**1-Aminocyclopropane-1-carboxylic acid**

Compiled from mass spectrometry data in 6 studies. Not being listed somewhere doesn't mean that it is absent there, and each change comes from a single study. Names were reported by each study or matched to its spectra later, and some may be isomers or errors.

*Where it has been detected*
feces (Mus musculus) | 2 studies
urine (Homo sapiens) | 1 study
pupa (Megachile rotundata) | 1 study
cecal contents (Mus musculus) | 1 study
cecal contents (Mus musculus with Bacteroides thetaiotaomicron with Collinsella aerofaciens with Eubacterium rectale with Parabacteroides distasonis with Edwardsiella tarda) | 1 study
cecal contents (Mus musculus with Bacteroides thetaiotaomicron with Collinsella aerofaciens with Eubacterium rectale with Parabacteroides distasonis with Edwardsiella tarda with Clostridium sporogenes) | 1 study
cecal contents (Mus musculus with Bacteroides thetaiotaomicron) | 1 study
cecal contents (Mus musculus with Clostridium sporogenes) | 1 study
cecal contents (Mus musculus with Anaerostipes sp.) | 1 study
cecal contents (Mus musculus with Citrobacter portucalensis) | 1 study
feces (Mus musculus with Bacteroides thetaiotaomicron with Collinsella aerofaciens with Eubacterium rectale with Parabacteroides distasonis with Edwardsiella tarda) | 1 study
feces (Mus musculus with Bacteroides thetaiotaomicron with Collinsella aerofaciens with Eubacterium rectale with Parabacteroides distasonis with Edwardsiella tarda with Clostridium sporogenes) | 1 study
feces (Mus musculus with Bacteroides thetaiotaomicron) | 1 study
feces (Mus musculus with Clostridium sporogenes) | 1 study
feces (Mus musculus with Anaerostipes sp.) | 1 study
feces (Mus musculus with Citrobacter portucalensis) | 1 study
blood serum (Mus musculus with Bacteroides thetaiotaomicron) | 1 study
blood serum (Mus musculus with Clostridium sporogenes) | 1 study
blood serum (Mus musculus with Anaerostipes sp.) | 1 study
blood serum (Mus musculus with Citrobacter portucalensis) | 1 study
urine (Mus musculus) | 1 study
urine (Mus musculus with Bacteroides thetaiotaomicron with Collinsella aerofaciens with Eubacterium rectale with Parabacteroides distasonis with Edwardsiella tarda) | 1 study
urine (Mus musculus with Bacteroides thetaiotaomicron with Collinsella aerofaciens with Eubacterium rectale with Parabacteroides distasonis with Edwardsiella tarda with Clostridium sporogenes) | 1 study
urine (Mus musculus with Bacteroides thetaiotaomicron) | 1 study
urine (Mus musculus with Clostridium sporogenes) | 1 study
urine (Mus musculus with Anaerostipes sp.) | 1 study
urine (Mus musculus with Citrobacter portucalensis) | 1 study
blood serum (Mus musculus) | 1 study
blood serum (Mus musculus with Bacteroides thetaiotaomicron with Collinsella aerofaciens with Eubacterium rectale with Parabacteroides distasonis with Edwardsiella tarda) | 1 study
blood serum (Mus musculus with Bacteroides thetaiotaomicron with Collinsella aerofaciens with Eubacterium rectale with Parabacteroides distasonis with Edwardsiella tarda with Clostridium sporogenes) | 1 study
liver (Mus musculus) | 1 study

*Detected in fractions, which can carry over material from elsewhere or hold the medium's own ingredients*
egg, polar extract (Apis mellifera) | 1 study

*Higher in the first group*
melanized pupae vs red-eye pupae [whole pupae of the alfalfa leafcutting bee Megachile rotundata]: 1.6x (n=20)

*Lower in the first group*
five-member bacterial community vs germ-free [cecal contents of adult male Swiss Webster mice]: 2.2x (n=9)
six-member bacterial community vs germ-free [cecal contents of adult male Swiss Webster mice]: 2.2x (n=9)
Bacteroides thetaiotaomicron mono-colonization vs germ-free [cecal contents of adult male Swiss Webster mice]: 1.9x (n=4)
Citrobacter portucalensis mono-colonization vs germ-free [cecal contents of adult male Swiss Webster mice]: 5.1x (n=8)
Bacteroides thetaiotaomicron mono-colonization vs germ-free [feces of adult male Swiss Webster mice]: 1.7x (n=4)
Citrobacter portucalensis mono-colonization vs germ-free [feces of adult male Swiss Webster mice]: 8.1x (n=8)
six-member bacterial community vs germ-free [feces of adult male Swiss Webster mice]: 4x (n=3)